Title: Proteins co-purified with 3xFLAG-RRP1B from human HEK293T cells

RRP1B is a nucleolar ribosome biogenesis factor that binds protein phosphatase 1. HEK293T cells treated with a non-targeting siRNA expressed a 3xFLAG-tagged RRP1B. Anti-FLAG purifications from these cells were compared with purifications from cells transfected with the empty FLAG vector.

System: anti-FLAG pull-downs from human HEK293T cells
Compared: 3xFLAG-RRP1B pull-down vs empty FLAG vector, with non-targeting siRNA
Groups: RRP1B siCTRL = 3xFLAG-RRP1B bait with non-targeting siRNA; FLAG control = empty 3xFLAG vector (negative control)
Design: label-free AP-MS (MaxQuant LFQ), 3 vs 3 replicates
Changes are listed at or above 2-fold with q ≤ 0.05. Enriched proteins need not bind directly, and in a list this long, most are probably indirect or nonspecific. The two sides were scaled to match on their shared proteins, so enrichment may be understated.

Of 437 proteins tested, 142 were enriched.

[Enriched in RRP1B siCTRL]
RRP1B — 400×, 3/3 agree
RPL32 — 220×, 3/3 agree
RPL3 — 200×, 3/3 agree
RPL28 — 120×, 3/3 agree
RPL18A — 98×, 3/3 agree
PPP1CC/PPP1CA — 82×, 3/3 agree
RPL18 — 76×, 3/3 agree
RPL15 — 73×, 3/3 agree
RPL13 — 73×, 3/3 agree
RPL36 — 72×, 3/3 agree
RPL7 — 64×, 3/3 agree
RPL24 — 60×, 3/3 agree
RPL4 — 57×, 3/3 agree
RPL13A — 56×, 3/3 agree
RPL8 — 55×, 3/3 agree
RPS24 — 45×, 3/3 agree
RPL6 — 42×, 3/3 agree
RPS9 — 41×, 3/3 agree
RPL27A — 39×, 3/3 agree
RPL14 — 37×, 3/3 agree
RPS26/RPS26P11 — 32×, 3/3 agree
RPL35 — 31×, 3/3 agree
RPS8 — 30×, 3/3 agree
RPL7A — 30×, 3/3 agree
RPL23A — 28×, 3/3 agree
RPS6 — 27×, 3/3 agree
RPLP2 — 26×, 3/3 agree
RPLP1 — 24×, 3/3 agree
DHX9 — 23×, 3/3 agree
RPLP0/RPLP0P6 — 22×, 3/3 agree
RPL19 — 22×, 3/3 agree
RPL29 — 21×, 3/3 agree
HNRNPM — 19×, 3/3 agree
RPS2 — 15×, 3/3 agree
NPM1 — 14×, 3/3 agree
RPS18 — 13×, 3/3 agree
NCL — 13×, 3/3 agree
SET/SETSIP — 13×, 3/3 agree
IGF2BP1 — 13×, 3/3 agree
H1-4 — 12×, 3/3 agree
H3C15/H3-4/H3-3A/… — 11×, 3/3 agree
H2AC14/H2AC12/H2AJ/… — 10×, 3/3 agree
PRPF19 — 9.8×, 3/3 agree
YBX1 — 9.7×, 3/3 agree
RPS14 — 9.5×, 3/3 agree
H2AC6/H2AC25/H2AC4 — 9.4×, 3/3 agree
RPL30 — 9×, 3/3 agree
SRSF6 — 9×, 3/3 agree
ALYREF — 7.9×, 3/3 agree
H4C1 — 7.2×, 3/3 agree
H2BC13/H2BC14/H2BC15/… — 7.1×, 3/3 agree
RPS12 — 7×, 3/3 agree
RPS3A — 6×, 3/3 agree
RPL17 — 5.6×, 3/3 agree
FBL — 5.4×, 3/3 agree
SSB — 5.3×, 3/3 agree
DDX17 — 4.9×, 3/3 agree
H1-2 — 4.9×, 3/3 agree
HNRNPU — 4.9×, 3/3 agree
SRSF1 — 4.6×, 3/3 agree
H2BC21/H2BC3/H2BC17/… — 4.5×, 3/3 agree
SRSF3 — 4.3×, 3/3 agree
TRA2B — 4.2×, 3/3 agree
NOP58 — 4×, 3/3 agree
MRTO4 — 3.8×, 3/3 agree
RPS23 — 3.6×, 3/3 agree
RPL31 — 3.4×, 3/3 agree
DDX21 — 3.3×, 3/3 agree
SRP9 — 3.3×, 3/3 agree
HNRNPF — 3.3×, 3/3 agree
RPS27 — 3.2×, 3/3 agree
RPS11 — 3.1×, 3/3 agree
SRSF7 — 3.1×, 3/3 agree
RPS4X — 3×, 3/3 agree
MTDH — 3×, 3/3 agree
TP53 — 2.8×, 3/3 agree
RPS13 — 2.7×, 3/3 agree
RBMX/RBMXL1 — 2.6×, 3/3 agree
THRAP3 — 2.6×, 3/3 agree
LYAR — 2.5×, 3/3 agree
NAT10 — 2.3×, 3/3 agree
MRPS12 — 2.3×, 3/3 agree
CIRBP — 2.3×, 3/3 agree
EWSR1 — 2.3×, 3/3 agree
HNRNPR — 2.2×, 3/3 agree
DKC1 — 2.2×, 3/3 agree
DHX15 — 2.2×, 3/3 agree
BCLAF1 — 2.2×, 3/3 agree
HSPA8 — 2.1×, 3/3 agree
RSL1D1 — 2×, 3/3 agree

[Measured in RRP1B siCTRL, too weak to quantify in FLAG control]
GRWD1 — 3/3 replicates
SNRNP200 — 3/3 replicates
RPL21 — 3/3 replicates
RPL35A — 3/3 replicates
PPP1CB — 3/3 replicates
YBX3 — 3/3 replicates
PDCD11 — 3/3 replicates
FTSJ3 — 3/3 replicates
FXR2 — 3/3 replicates
SRSF5 — 3/3 replicates
RPS15 — 3/3 replicates
NOC2L — 3/3 replicates
EIF6 — 3/3 replicates
RPL36A/RPL36AL — 3/3 replicates
NOP2 — 3/3 replicates
DHX30 — 3/3 replicates
RRP9 — 3/3 replicates
EBNA1BP2 — 3/3 replicates
PGAM5 — 3/3 replicates
UBR2 — 3/3 replicates
RRS1 — 3/3 replicates
RRBP1 — 3/3 replicates
H1-10 — 3/3 replicates
PPAN — 3/3 replicates
LARP7 — 3/3 replicates
SRP14 — 3/3 replicates
KPNA1 — 3/3 replicates
GAR1 — 3/3 replicates
TBL3 — 3/3 replicates
DDX54 — 3/3 replicates
DDX50 — 3/3 replicates
SRSF10 — 3/3 replicates
TRA2A — 3/3 replicates
H2AC1/H2AX — 3/3 replicates
WDR12 — 3/3 replicates
FAM32A — 3/3 replicates
NOC3L — 3/3 replicates
HNRNPUL1 — 3/3 replicates
TRMT1L — 3/3 replicates
MACROH2A2 — 3/3 replicates
NMNAT1 — 3/3 replicates
GNL3 — 3/3 replicates
NOL6 — 3/3 replicates
BOP1 — 3/3 replicates
CHLSN — 3/3 replicates
CKAP4 — 3/3 replicates
FMR1 — 3/3 replicates
WDR36 — 3/3 replicates
NOP16 — 3/3 replicates
PURA — 3/3 replicates
EXOSC9 — 3/3 replicates
STAU1 — 3/3 replicates

Large-subunit ribosomal proteins dominate the enriched set, accompanied by the PP1 catalytic subunits PPP1CC and PPP1CB and by pre-60S assembly factors such as GRWD1, FTSJ3 and NOC2L. This pattern is consistent with RRP1B associating with pre-ribosomal particles in the nucleolus.